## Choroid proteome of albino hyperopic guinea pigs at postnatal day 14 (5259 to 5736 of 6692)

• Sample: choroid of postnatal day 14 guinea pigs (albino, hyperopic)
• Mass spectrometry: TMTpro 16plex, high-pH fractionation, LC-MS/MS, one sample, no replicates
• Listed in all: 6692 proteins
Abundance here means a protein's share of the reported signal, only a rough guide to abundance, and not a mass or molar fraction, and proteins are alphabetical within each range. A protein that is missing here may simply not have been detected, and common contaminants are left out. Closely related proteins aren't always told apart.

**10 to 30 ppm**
• Rho guanine nucleotide exchange factor 18 (A0A286XRN2)
• Mitochondrial ribosomal protein S28 (A0A286XVF2)
• Aldedh domain-containing protein (A0A286Y3U5)
• AB hydrolase-1 domain-containing protein (ABHD4) [H0UUV8]
• Uncharacterized protein (ACAD11) [H0W6P3]
• Acyl-coenzyme A oxidase (ACOX3) [H0W4P2]
• Uncharacterized protein (ACP6) [H0VKX5]
• Uncharacterized protein (ADGRG6) [H0V4S8]
• Uncharacterized protein (AGTRAP) [A0A286Y4T8]
• Fructose-bisphosphate aldolase (ALDOB) [H0VLB4]
• Mannosyltransferase (Alg9) [A0A286XJN8]
• Endo/exonuclease/phosphatase domain-containing protein (ANGEL2) [A0A286XPZ7]
• Fibrinogen C-terminal domain-containing protein (ANGPT1) [H0UYP8]
• Uncharacterized protein (ANKH) [H0VL78]
• Ankyrin repeat and sterile alpha motif domain containing 1A (ANKS1A) [H0VTC5]
• Anthrax toxin receptor (ANTXR2) [H0UVU7]
• AH domain-containing protein (ARFIP2) [A0A286XFK8]
• Uncharacterized protein (ARHGAP29) [H0VTF6]
• DH domain-containing protein (ARHGEF10L) [A0A286XE75]
• ARID domain-containing protein (ARID1B) [A0A286XMM8]
• Uncharacterized protein (ARL6) [H0V587]
• CUE domain-containing protein (ASCC2) [A0A286XZR2]
• Uncharacterized protein (ATG2B) [H0V905]
• Cation-transporting ATPase (ATP13A3) [A0A286Y310]
• Calcium-transporting ATPase (ATP2B3) [A0A286XIH0]
• Uncharacterized protein (ATPAF2) [A0A286XKD2]
• BAG domain-containing protein (BAG4) [A0A286XSZ9]
• Uncharacterized protein (BBS9) [H0UV24]
• Baculoviral IAP repeat containing 6 (BIRC6) [H0VNK5]
• Biogenesis of lysosome-related organelles complex 1 subunit 3 (BLOC1S3) [A0A286XZE5]
• BSD domain-containing protein (BSDC1) [H0V9D6]
• RNA ligase 1 (C12orf29) [A0A286XLI0]
• MMtag domain-containing protein (C1orf35) [H0UV59]
• Uncharacterized protein (C2orf76) [A0A286XGA9]
• Chromosome 5 open reading frame 15 (C5orf15) [H0VGK6]
• Uncharacterized protein (CAMSAP2) [H0UX37]
• TIP120 domain-containing protein (CAND2) [H0VYP2]
• Uncharacterized protein (CANT1) [H0VIH6]
• Uncharacterized protein (CAPS) [H0W351]
• Vacuolar ATPase assembly protein VMA22 (CCDC115) [H0VFK9]
• Uncharacterized protein (CCDC28B) [A0A286XEX0]
• Uncharacterized protein (CCDC90B) [H0VK28]
• Cell division cycle protein 123 homolog (CDC123) [H0UT85]
• C-type lectin domain-containing protein (CHODL) [H0V5F4]
• Claudin (CLDN1) [A0A286XCW8]
• Consortin_C domain-containing protein (CNST) [H0VKH8]
• F5/8 type C domain-containing protein (CPXM2) [H0VEI0]
• Uncharacterized protein (CTSF) [A0A286XP19]
• SCY domain-containing protein (CXCL12) [A0A286XB05]
• Uncharacterized protein (CYB5R4) [H0UT27]
• Uncharacterized protein (DAAM1) [H0VP24]
• Uncharacterized protein (DAB2IP) [A0A286XAY1]
• Uncharacterized protein (Ddc) [H0V599]
• ATP-dependent RNA helicase DDX54 (DDX54) [H0WCG4]
• DENN domain containing 5A (DENND5A) [H0VIH3]
• DUF862 domain-containing protein (DESI1) [A0A286XNX0]
• Deoxyguanosine kinase (DGUOK) [H0V8R2]
• J domain-containing protein (Dnajc17) [H0VQ99]
• J domain-containing protein (DNAJC18) [H0W1D4]
• DNTTIP1_dimer domain-containing protein (DNTTIP1) [H0VM95]
• IRS-type PTB domain-containing protein (DOK1) [A0A286XBV6]
• Uncharacterized protein (DUSP28) [H0W8W9]
• Fe2OG dioxygenase domain-containing protein (Egln1) [H0W0S1]
• Uncharacterized protein (ELAC2) [H0VDU7]
• Uncharacterized protein (EMG1) [H0VXX1]
• Transcription and mRNA export factor ENY2 (ENY2) [H0VI67]
• Uncharacterized protein (ERCC1) [H0VTR5]
• Helicase ATP-binding domain-containing protein (ERCC2) [H0VTQ9]
• Uncharacterized protein (EXOSC7) [H0V4A8]
• UAS domain-containing protein (FAF1) [H0UVK1]
• Nefa_Nip30_N domain-containing protein (Fam192a) [A0A286XW80]
• FAT atypical cadherin 1 (FAT1) [A0A286XCI9]
• Uncharacterized protein (FCHSD1) [H0W4G3]
• Flap endonuclease 1 (FEN1) [A0A286Y3D6]
• Uncharacterized protein (FLT4) [H0VBE6]
• Fork-head domain-containing protein (Foxp1) [H0V1J7]
• FERM domain-containing protein (FRMD6) [A0A286XI34]
• FXYD domain containing ion transport regulator 1 (FXYD1) [H0W6X9]
• Uncharacterized protein (GAS6) [H0V9V5]
• GATA-type domain-containing protein (GATAD2A) [A0A286XVN3]
• WD_REPEATS_REGION domain-containing protein (GEMIN5) [H0V0Y1]
• Ribosome-releasing factor 2, mitochondrial (GFM2) [A0A286X9P4]
• GYF domain-containing protein (GIGYF1) [H0VP42]
• SAND domain-containing protein (GMEB2) [H0VXF0]
• Epimerase_2 domain-containing protein (GNE) [A0A286Y072]
• G-patch domain-containing protein (GPATCH11) [H0VKW3]
• GRIN_C domain-containing protein (GPRIN3) [H0VGR3]
• Uncharacterized protein (GPSM1) [A0A286XWV8]
• Uncharacterized protein (GRIP2) [H0WCC8]
• G-rich RNA sequence binding factor 1 (GRSF1) [H0VJP7]
• Uncharacterized protein (GUCA1A) [H0VU00]
• Peptidase S1 domain-containing protein (GZMK) [H0VBH4]
• Tumor protein p53 binding protein 1 (H0VYV4)
• Ig-like domain-containing protein (H0VZM4)
• AA_TRNA_LIGASE_II domain-containing protein (HARS2) [H0VE36]
• BPL/LPL catalytic domain-containing protein (HLCS) [H0VB91]
• J domain-containing protein (HSCB) [H0VNQ0]
• Uncharacterized protein (HSD17B7) [A0A286Y548]
• Uncharacterized protein (IFT74) [H0VMP6]
• Uncharacterized protein (INTS4) [H0VLI1]
• Uncharacterized protein (INTS7) [H0VS88]
• Uncharacterized protein (ITIH5) [H0VH12]
• BRICHOS domain-containing protein (ITM2C) [A0A286XW60]
• Uncharacterized protein (JAGN1) [A0A286XLC1]
• BTB domain-containing protein (KBTBD11) [H0WDC2]
• RNase_Zc3h12a domain-containing protein (KHNYN) [H0W7T1]
• Uncharacterized protein (KIAA1191) [A0A286XRV3]
• Kinesin motor domain-containing protein (KIF7) [H0VT74]
• DAO domain-containing protein (L2HGDH) [H0VHG8]
• HTH La-type RNA-binding domain-containing protein (LARP4B) [H0VEH3]
• FAD-binding PCMH-type domain-containing protein (LDHD) [H0VGC7]
• Cir_N domain-containing protein (LENG1) [H0VWJ7]
• TPR_REGION domain-containing protein (LOC100716676) [H0V4N5]
• RP9 pre-mRNA splicing factor (LOC100721425) [A0A286XDP0]
• CYRIA/CYRIB Rac1 binding domain-containing protein (LOC100733482) [H0VMD0]
• Uncharacterized protein (LOC100733737) [A0A286XNT5]
• Ig-like domain-containing protein (LOC100736000) [A0A286XZD2]
• Thioredoxin domain-containing protein (LOC106024971) [H0VXA6]
• Uncharacterized protein (LRMDA) [A0A286Y262]
• Pannexin_like domain-containing protein (LRRC8C) [A0A286XG73]
• U6 snRNA-associated Sm-like protein LSm5 (LSM5) [A0A286Y3L5]
• Uncharacterized protein (Lyar) [H0V200]
• HORMA domain-containing protein (MAD2L1) [A0A286Y2Z1]
• BZIP domain-containing protein (MAFK) [A0A286XXY7]
• Mitogen-activated protein kinase kinase kinase kinase (MAP4K5) [H0VR49]
• RING-CH-type domain-containing protein (MARCH5) [H0VUB0]
• Non-specific serine/threonine protein kinase (MARK1) [H0UZ82]
• MYC associated zinc finger protein (MAZ) [H0W3C4]
• Lactamase_B domain-containing protein (MBLAC2) [A0A286XPE3]
• VOC domain-containing protein (MCEE) [A0A286XRK1]
• Uncharacterized protein (MED22) [H0UVZ2]
• Uncharacterized protein (MED25) [A0A286XF05]
• Mediator of RNA polymerase II transcription subunit 8 (MED8) [A0A286XV61]
• Uncharacterized protein (METTL3) [H0UYU0]
• Dynamin-type G domain-containing protein (MFN1) [A0A286XIX9]
• Matrix Gla protein (MGP) [A0A286XWK5]
• RING-type domain-containing protein (MGRN1) [H0VTU3]
• Uncharacterized protein (MICAL2) [A0A286XHZ5]
• Uncharacterized protein (Mmgt1) [A0A286XVQ0]
• CDK-activating kinase assembly factor MAT1 (MNAT1) [H0VQX5]
• Molybdopterin synthase sulfur carrier subunit (MOCS2) [A0A286XZH9]
• CW-type domain-containing protein (MORC3) [H0V7I7]
• U3 small nucleolar ribonucleoprotein protein MPP10 (MPHOSPH10) [H0VNR8]
• Uncharacterized protein (MRPL17) [A0A286XXA1]
• Uncharacterized protein (MRPL19) [H0VUG4]
• Uncharacterized protein (MRPL41) [A0A286XGK8]
• Uncharacterized protein (MRPS14) [A0A286XAT9]
• Uncharacterized protein (MRPS2) [A0A286XVC1]
• MRP-S28 domain-containing protein (MRPS35) [H0VHI1]
• Uncharacterized protein (MTMR14) [H0VGN0]
• Uncharacterized protein (MYO1F) [H0VAZ2]
• Uncharacterized protein (MYO1G) [H0WDW4]
• N-acetyltransferase domain-containing protein (NAA20) [A0A286XXE3]
• Nuclear receptor corepressor 1 (NCOR1) [H0UUV6]
• Uncharacterized protein (NDUFA3) [H0W2V7]
• Negative elongation factor complex member A (NELFA) [H0WBC7]
• Nitric oxide synthase-interacting protein (NOSIP) [H0VK18]
• Uncharacterized protein (NPNT) [A0A286XCH9]
• NTF2 domain-containing protein (NXT1) [H0VD70]
• P4Hc domain-containing protein (OGFOD1) [H0V381]
• Uncharacterized protein (PAK1IP1) [A0A286XYA1]
• PCM1_C domain-containing protein (PCM1) [H0VB04]
• Uncharacterized protein (PDCD11) [A0A286XPW7]
• Phosphodiesterase (PDE4D) [A0A286XJP0]
• Protein-serine/threonine kinase (PDK2) [H0W3I9]
• SH3 domain-containing protein (PEX13) [A0A286Y5I5]
• Uncharacterized protein (PEX3) [A0A286Y6A6]
• PHD finger protein 11 (PHF11) [H0UXZ4]
• Uncharacterized protein (PHF20L1) [H0VRX4]
• cAMP-dependent protein kinase inhibitor (PKIG) [A0A286XF45]
• Uncharacterized protein (Plac9) [A0A286XXT1]
• PH domain-containing protein (PLEKHO1) [A0A286XBJ7]
• FHA_2 domain-containing protein (PNKP) [H0V4R0]
• PNPLA domain-containing protein (PNPLA8) [A0A286XCN3]
• DNA polymerase (POLB) [H0VH66]
• Uncharacterized protein (POLR1E) [H0VFT2]
• Uncharacterized protein (POMT1) [H0W9V8]
• Uncharacterized protein (POMT2) [H0V9A6]
• Peptidyl-prolyl cis-trans isomerase (PPIC) [A0A286XQW2]
• Uncharacterized protein (PPIL2) [H0V9E0]
• Protein phosphatase 1 regulatory subunit 13 like (PPP1R13L) [H0VTR1]
• Uncharacterized protein (PPP1R14A) [H0VEG1]
• Serine/threonine-protein phosphatase 2A 56 kDa regulatory subunit (PPP2R5B) [H0VZM6]
• Uncharacterized protein (PTBP2) [H0V1M7]
• Glutaredoxin domain-containing protein (PTGES2) [A0A286XMC0]
• Uncharacterized protein (PTK2B) [A0A286XZ23]
• Uncharacterized protein (PTTG1IP) [H0W950]
• PUM-HD domain-containing protein (PUM2) [A0A286X824]
• Queuine tRNA-ribosyltransferase accessory subunit 2 (QTRT2) [A0A286XZY5]
• Uncharacterized protein (RAB11FIP2) [A0A286XZE0]
• Uncharacterized protein (RAF1) [H0UVP8]
• Ral GTPase activating protein catalytic alpha subunit 2 (RALGAPA2) [H0UWK7]
• Uncharacterized protein (RARA) [A0A286XPR8]
• RAS p21 protein activator 4 (Rasa4b) [A0A286Y1A1]
• Uncharacterized protein (RASGRF2) [H0V7H5]
• RB binding protein 6, ubiquitin ligase (RBBP6) [A0A286XK23]
• Uncharacterized protein (RBM4) [H0VN63]
• Uncharacterized protein (RELL1) [H0VFC5]
• Uncharacterized protein (RGS9BP) [H0W0X2]
• Ribonuclease H1 (Rnaseh1) [H0W1H3]
• RBR-type E3 ubiquitin transferase (RNF14) [H0UZ75]
• RING-type domain-containing protein (RNF2) [H0UWH9]
• Uncharacterized protein (ROGDI) [H0W4X6]
• Uncharacterized protein (RPAP1) [H0UZG3]
• Uncharacterized protein (RPS6KC1) [H0VER1]
• Uncharacterized protein (RRP1) [A0A286XAR5]
• G_PROTEIN_RECEP_F1_2 domain-containing protein (S1PR2) [A0A286XVS7]
• Uncharacterized protein (SASH1) [A0A286X777]
• SR-related CTD associated factor 1 (SCAF1) [H0VZQ5]
• Uncharacterized protein (SCARA3) [A0A286X7V7]
• Uncharacterized protein (SERAC1) [H0VIN2]
• Uncharacterized protein (SFRP1) [A0A286XP21]
• Uncharacterized protein (SGCB) [A0A286XI46]
• SH2 domain-containing protein (SH2B1) [A0A286XVU1]
• Uncharacterized protein (SHF) [H0W003]
• Uncharacterized protein (SHISA4) [H0UUN6]
• MFS domain-containing protein (SLC17A5) [H0V2B5]
• Uncharacterized protein (SLC5A3) [H0VY80]
• Transporter (SLC6A2) [H0UY61]
• Uncharacterized protein (SLC7A10) [A0A286XVP6]
• Na_H_Exchanger domain-containing protein (SLC9A6) [H0VNT9]
• SMG1, nonsense mediated mRNA decay associated PI3K related kinase (SMG1) [H0VLT8]
• Uncharacterized protein (SMG9) [H0UV13]
• ATPase family gene 2 protein homolog A (SPATA5) [H0V5C8]
• Uncharacterized protein (SSNA1) [A0A286XGW4]
• Uncharacterized protein (ST3GAL1) [A0A286XVH8]
• Protein kinase domain-containing protein (STK32C) [H0V0K4]
• Rho-GAP domain-containing protein (SYDE1) [H0VZ67]
• MARVEL domain-containing protein (SYNPR) [H0VMA9]
• SUZ domain-containing protein (SZRD1) [A0A286XR12]
• Uncharacterized protein (TADA3) [H0VAP1]
• TAFII28 domain-containing protein (TAF11) [A0A286XJ07]
• TFIID_20kDa domain-containing protein (TAF12) [H0VDR0]
• Phosphatidate cytidylyltransferase, mitochondrial (TAMM41) [H0VE01]
• Uncharacterized protein (TBP) [A0A286Y1K6]
• Uncharacterized protein (TCF25) [H0W2U7]
• Uncharacterized protein (TFCP2) [H0VB66]
• CNH domain-containing protein (TGFBRAP1) [H0UWL0]
• Uncharacterized protein (THEM6) [H0W399]
• Uncharacterized protein (TIE1) [H0V6Z2]
• zf-Tim10_DDP domain-containing protein (TIMM10) [A0A286XBE7]
• Stimulator of interferon genes protein (TMEM173) [A0A286XY32]
• Uncharacterized protein (TMEM192) [A0A286XDR1]
• Uncharacterized protein (TMEM38B) [A0A286XI14]
• Uncharacterized protein (TMEM59) [A0A286XSW8]
• PlsC domain-containing protein (TMEM68) [H0WBN4]
• Uncharacterized protein (Tomm20) [A0A286XMG1]
• Thiamine pyrophosphokinase (TPK1) [A0A286X7B8]
• Uncharacterized protein (Tprkb) [A0A286XTC2]
• Uncharacterized protein (TRAF7) [H0VK44]
• Uncharacterized protein (TRIAP1) [A0A286Y4C9]
• Uncharacterized protein (TRIM33) [H0VG81]
• Uncharacterized protein (TSC22D4) [A0A286XBT7]
• TPR_REGION domain-containing protein (TTC19) [H0UUV4]
• TPR_REGION domain-containing protein (TTC27) [H0UTB7]
• Protein tweety homolog (Ttyh3) [H0VFI4]
• Gamma-tubulin complex component (TUBGCP4) [H0UX15]
• Thioredoxin domain-containing protein (TXNDC15) [H0V2G5]
• UBA_e1_C domain-containing protein (UBA7) [H0VDG9]
• UBA domain-containing protein (UBAC2) [H0VCQ3]
• Uncharacterized protein (UBAP1) [H0W995]
• UBIQUITIN_CONJUGAT_2 domain-containing protein (UBE2B) [A0A286XH13]
• UBIQUITIN_CONJUGAT_2 domain-containing protein (UBE2G1) [A0A286XT43]
• Uncharacterized protein (UQCC1) [A0A286XXW6]
• HEM4 domain-containing protein (UROS) [H0V422]
• DRIM domain-containing protein (UTP20) [H0V054]
• Uncharacterized protein (UTP6) [H0VQP8]
• Uncharacterized protein (Vhl) [H0W7R9]
• Vacuolar protein sorting 13 homolog D (VPS13D) [A0A286Y024]
• WD_REPEATS_REGION domain-containing protein (WDR24) [H0VSZ3]
• WD_REPEATS_REGION domain-containing protein (WDR3) [H0VIW1]
• Uncharacterized protein (WDR47) [H0UVE4]
• Uncharacterized protein (XRCC1) [A0A286Y121]
• 5'-3' exoribonuclease 1 (Xrn1) [H0V0X1]
• Uncharacterized protein (ZBTB38) [A0A286XR16]
• Uncharacterized protein (ZFAND2B) [H0V3G9]
• RING-type domain-containing protein (ZNF598) [H0V4C5]

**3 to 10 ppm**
• Uncharacterized protein (A0A286XIR8)
• Spectrin repeat containing nuclear envelope protein 1 (A0A286XNF1)
• Rho-GAP domain-containing protein (A0A286XRS6)
• Uncharacterized protein (AAR2) [H0VL06]
• Hydrolase_4 domain-containing protein (ABHD17A) [A0A286XNA1]
• Uncharacterized protein (ACTN3) [H0UZX0]
• Adenylate cyclase (ADCY7) [A0A286XQY3]
• PlsC domain-containing protein (AGPAT4) [H0V738]
• 2OG-FeII_Oxy_2 domain-containing protein (ALKBH5) [A0A286XYI5]
• Uncharacterized protein (AMFR) [H0V377]
• ANK_REP_REGION domain-containing protein (ANKRD46) [A0A286X9V7]
• CMP/dCMP-type deaminase domain-containing protein (APOBEC2) [A0A286XQ69]
• Uncharacterized protein (APOM) [H0VHP0]
• Uncharacterized protein (ARFRP1) [A0A286Y5F8]
• Rho GTPase activating protein 21 (ARHGAP21) [A0A286XA14]
• Arm_2 domain-containing protein (ARMC10) [H0VWI3]
• V-type proton ATPase subunit G (Atp6v1g2) [H0WCU0]
• Uncharacterized protein (ATPAF1) [A0A286XX53]
• CUE domain-containing protein (AUP1) [H0W5Z0]
• Uncharacterized protein (BNIP3) [A0A286XVZ8]
• Bromodomain containing 9 (BRD9) [H0V2C1]
• FERRY endosomal RAB5 effector complex subunit 3 (C12orf4) [H0VCB2]
• C1q domain-containing protein (C1qtnf3) [A0A286Y1Y2]
• Integrator complex subunit 15 (C7orf26) [H0UYG2]
• Uncharacterized protein (CABIN1) [H0VHW7]
• Uncharacterized protein (CALML3) [H0VQP0]
• Protein kinase domain-containing protein (CAMKK2) [H0VA11]
• Uncharacterized protein (Castor2) [A0A286XTN9]
• Uncharacterized protein (CBR4) [A0A286Y2K7]
• Chromo domain-containing protein (CBX7) [A0A286Y2L9]
• TPR_REGION domain-containing protein (CDC23) [H0VHI2]
• Protein kinase domain-containing protein (CDK4) [A0A286X834]
• Uncharacterized protein (Ceacam1) [H0WD59]
• Myosin_tail_1 domain-containing protein (CGN) [H0VWB6]
• Chromogranin A (CHGA) [H0VR23]
• Hexosyltransferase (CHPF) [H0W549]
• Sulfotransferase (CHST3) [A0A286Y4N4]
• FeS_assembly_P domain-containing protein (CIAO2A) [A0A286XCT9]
• Cyclin-dependent kinases regulatory subunit (CKS1B) [A0A286XW16]
• Battenin (Cln3) [H0UYL8]
• Polyribonucleotide 5'-hydroxyl-kinase Clp1 (CLP1) [H0VLP9]
• Uncharacterized protein (CMSS1) [H0VRL1]
• Uncharacterized protein (CNOT11) [H0VKI7]
• Uncharacterized protein (CNTN3) [H0V0C7]
• Uncharacterized protein (CPSF4) [A0A286XUE3]
• GLTP domain-containing protein (CPTP) [A0A286XPE4]
• FCP1 homology domain-containing protein (CTDSP2) [A0A286XD86]
• Catenin delta 2 (CTNND2) [H0VZS6]
• Uncharacterized protein (CXorf38) [H0VQQ6]
• CXXC finger protein 1 (CXXC1) [H0W6F5]
• Uncharacterized protein (DCAKD) [A0A286Y3V3]
• DENN domain-containing protein 11 (DENND11) [H0VTE3]
• UDENN domain-containing protein (DENND6A) [A0A286XV18]
• Uncharacterized protein (DHCR7) [A0A286XTN1]
• J domain-containing protein (DNAJB12) [H0UWR8]
• Uncharacterized protein (DNAJC6) [H0VD03]
• Uncharacterized protein (DOCK10) [A0A286XZF9]
• alpha-1,2-Mannosidase (EDEM3) [A0A286XFN5]
• Uncharacterized protein (EHMT2) [H0VRU6]
• Uncharacterized protein (EIF4EBP2) [A0A286Y5M8]
• MR_MLE domain-containing protein (ENOSF1) [H0VTN9]
• Uncharacterized protein (EPHB2) [H0VHU4]
• Uncharacterized protein (FAM171A2) [H0VGD1]
• F-box domain-containing protein (Fbxl8) [H0VV69]
• Uncharacterized protein (FBXW2) [A0A286XB27]
• Uncharacterized protein (FBXW9) [H0V959]
• Uncharacterized protein (FGD2) [H0UVQ3]
• Tyrosine-protein kinase (FGR) [H0VSJ6]
• CortBP2 domain-containing protein (FILIP1) [H0VM41]
• Peptidylprolyl isomerase (FKBP1B) [A0A286XPM7]
• FERM domain-containing protein (FRMD4A) [H0UWF2]
• Polypeptide N-acetylgalactosaminyltransferase (GALNT10) [H0V4I0]
• Polypeptide N-acetylgalactosaminyltransferase (GALNT13) [H0VMZ9]
• Uncharacterized protein (GATM) [H0VB49]
• Uncharacterized protein (GID8) [H0VB38]
• Glutaredoxin domain-containing protein (GLRX2) [A0A286XX18]
• Glycerol-3-phosphate acyltransferase 1, mitochondrial (GPAM) [H0VTS6]
• Transcription initiation factor IIA subunit 2 (GTF2A2) [A0A286XWL2]
• HTH TFE/IIEalpha-type domain-containing protein (GTF2E1) [H0VF39]
• Uncharacterized protein (GTF3C3) [H0V892]
• Peptidase S1 domain-containing protein (H0UZ83)
• Ig-like domain-containing protein (H0VUA1)
• SMYLE_N domain-containing protein (H0W3I1)
• Uncharacterized protein (HEATR3) [H0VPK9]
• SHSP domain-containing protein (HSPB6) [A0A286XVY5]
• Uncharacterized protein (IDO1) [A0A286XJN1]
• Uncharacterized protein (IL1RAP) [H0VCL8]
• Importin N-terminal domain-containing protein (IPO13) [H0VLG5]
• Fe-S_biosyn domain-containing protein (Isca1) [A0A286XJK8]
• Integrin subunit alpha 2b (ITGA2B) [H0V8L8]
• Kinesin-like protein (KIF3C) [A0A286XLH5]
• Kin17_mid domain-containing protein (KIN) [H0VH23]
• Importin subunit alpha (Kpna2) [H0VVB1]
• Importin subunit alpha (KPNA6) [A0A286XBY1]
• Uncharacterized protein (LAS1L) [H0VQL9]
• Uncharacterized protein (LCAT) [H0W594]
• Uncharacterized protein (LIFR) [H0UUR9]
• LIM zinc-binding domain-containing protein (LIMD2) [A0A286X846]
• Uncharacterized protein (LMBRD2) [A0A286Y2J7]
• IRG-type G domain-containing protein (LOC100714455) [A0A286XTS0]
• Uncharacterized protein (LOC100716494) [A0A286Y381]
• Mitochondrial import inner membrane translocase subunit TIM23 (LOC100720044) [H0WAT7]
• Trafficking protein particle complex 2 (LOC100732332) [H0VYT3]
• Ig-like domain-containing protein (LOC101788791) [A0A286Y2M3]
• Uncharacterized protein (LRRC20) [A0A286XR56]
• Uncharacterized protein (LZTS1) [A0A286Y3X2]
• MACRO domain containing 2 (MACROD2) [A0A286XU28]
• Membrane associated guanylate kinase, WW and PDZ domain containing 1 (MAGI1) [A0A286XWL9]
• Uncharacterized protein (MAP7) [H0V2P8]
• Uncharacterized protein (MAPK8IP3) [H0V593]
• Calponin-homology (CH) domain-containing protein (Mical3) [H0VNL7]
• DUF4205 domain-containing protein (MINDY3) [H0VMY9]
• MIT domain-containing protein (MITD1) [H0VI50]
• Uncharacterized protein (MOB3A) [H0WDZ1]
• Uncharacterized protein (MRPL39) [H0W3F9]
• Uncharacterized protein (MRPL4) [H0V7Y0]
• Uncharacterized protein (MRPL49) [A0A286XA12]
• Uncharacterized protein (MRPL54) [A0A286XS25]
• Uncharacterized protein (MRPS18A) [H0W619]
• Uncharacterized protein (MRPS21) [H0W654]
• Uncharacterized protein (MRPS34) [H0V5B4]
• Uncharacterized protein (MTPAP) [H0V274]
• Uncharacterized protein (MTX3) [H0VUN3]
• Uncharacterized protein (Mug1) [H0W8R4]
• Uncharacterized protein (NACC1) [H0VY18]
• Uncharacterized protein (NCF4) [H0UX71]
• Protein kinase domain-containing protein (NEK1) [A0A286XIE3]
• RHD domain-containing protein (NFATC4) [H0VQZ4]
• COesterase domain-containing protein (NLGN3) [H0V784]
• NDK domain-containing protein (NME6) [H0V3R5]
• DUF2040 domain-containing protein (NSRP1) [A0A286XVY9]
• Uncharacterized protein (NUDT16L1) [A0A286Y2C4]
• Nudix hydrolase domain-containing protein (NUDT7) [A0A286XBH3]
• C3H1-type domain-containing protein (NUPL2) [H0VSH1]
• Peptidase_M48 domain-containing protein (OMA1) [H0V9M3]
• Oxysterol-binding protein (Osbpl7) [H0V8W5]
• Uncharacterized protein (OSMR) [H0VSJ2]
• Uncharacterized protein (OXA1L) [H0W9J4]
• Uncharacterized protein (PARD3B) [H0V310]
• Poly [ADP-ribose] polymerase (PARP2) [H0W5B6]
• Phosphodiesterase (Pde4a) [H0VW17]
• Uncharacterized protein (PDZD8) [A0A286X853]
• PHD-type domain-containing protein (PHF1) [A0A286XS55]
• PH domain-containing protein (PHLDA1) [H0V0F1]
• RING-type domain-containing protein (PJA2) [H0VRE2]
• Uncharacterized protein (PLA2G15) [H0W7Y3]
• Phosphomevalonate kinase (PMVK) [H0V6W2]
• DNA-directed RNA polymerase subunit beta (POLR1B) [H0VU26]
• RNA_pol_L_2 domain-containing protein (Polr2j) [H0UW44]
• Fibronectin type-III domain-containing protein (POMGNT2) [H0UWH4]
• Inositol hexakisphosphate and diphosphoinositol-pentakisphosphate kinase (PPIP5K1) [H0UX19]
• 6-pyruvoyl tetrahydrobiopterin synthase (PTS) [A0A286XXK8]
• Uncharacterized protein (PWWP3A) [H0VHL3]
• Uncharacterized protein (PYURF) [A0A286XKN7]
• Uncharacterized protein (RAB37) [H0VZM2]
• Uncharacterized protein (RABL3) [H0VF34]
• RRM domain-containing protein (RBM42) [A0A286XB18]
• BTB domain-containing protein (RCBTB1) [A0A286XR19]
• Uncharacterized protein (RCC1L) [H0UU25]
• Uncharacterized protein (RETN) [A0A286XHS8]
• Uncharacterized protein (RFC3) [H0VD08]
• Rieske domain-containing protein (RFESD) [A0A286XN03]
• Protein S100 (S100A1) [A0A286XNC8]
• SAM domain-containing protein (SAMD4A) [H0VRH5]
• Uncharacterized protein (SERINC5) [H0V6X6]
• SH3 domain-binding glutamic acid-rich-like protein (SH3BGRL2) [A0A286XW58]
• RanBP2-type domain-containing protein (SHARPIN) [H0VNA6]
• Uncharacterized protein (SLC25A46) [H0UT91]
• Uncharacterized protein (SLC41A3) [A0A286XMA3]
• SWIB domain-containing protein (SMARCD1) [A0A286XUE6]
• Tudor domain-containing protein (Smn1) [A0A286XYP1]
• Uncharacterized protein (SPATS2) [H0VFJ7]
• Uncharacterized protein (SRP19) [A0A286XJT3]
• Sulfiredoxin (SRXN1) [H0W304]
• Uncharacterized protein (SSH1) [A0A286XSG4]
• Uncharacterized protein (SULF1) [H0UTC7]
• Transmembrane anterior posterior transformation 1 (TAPT1) [H0VB09]
• Transcription activation suppressor (TASOR) [H0VM66]
• WD_REPEATS_REGION domain-containing protein (TBL3) [H0V6T2]
• Tudor domain containing 3 (TDRD3) [H0VGW3]
• SMP-LTD domain-containing protein (TEX2) [A0A286XCQ8]
• Uncharacterized protein (TM6SF1) [H0UZJ5]
• Uncharacterized protein (TPMT) [H0V547]
• Ion_trans domain-containing protein (TRPV4) [H0W0G4]
• Uncharacterized protein (TTC39B) [H0V466]
• Uncharacterized protein (TTC5) [H0VDM7]
• UBIQUITIN_CONJUGAT_2 domain-containing protein (Ube2a) [A0A286XDM4]
• Ubiquitin protein ligase E3 component n-recognin 5 (UBR5) [H0VF27]
• Uncharacterized protein (UPF2) [H0VD64]
• Ubiquitin carboxyl-terminal hydrolase (USP10) [H0VLL0]
• Ubiquitin carboxyl-terminal hydrolase (USP13) [H0UY98]
• USP domain-containing protein (USP46) [A0A286XNP7]
• Vacuolar ATPase assembly integral membrane protein VMA21 (VMA21) [A0A286XW83]
• WD_REPEATS_REGION domain-containing protein (WDR36) [H0VRH6]
• Uncharacterized protein (WWOX) [A0A286XAP1]
• Uncharacterized protein (XPR1) [A0A286XHD5]
• Uncharacterized protein (YTHDC2) [H0UTJ8]
• Palmitoyltransferase (ZDHHC17) [H0VLN3]
• Uncharacterized protein (ZER1) [H0VEE3]
• Zinc finger CCCH-type with G patch domain-containing protein (ZGPAT) [H0VR01]
• Uncharacterized protein (ZNF768) [H0VRB5]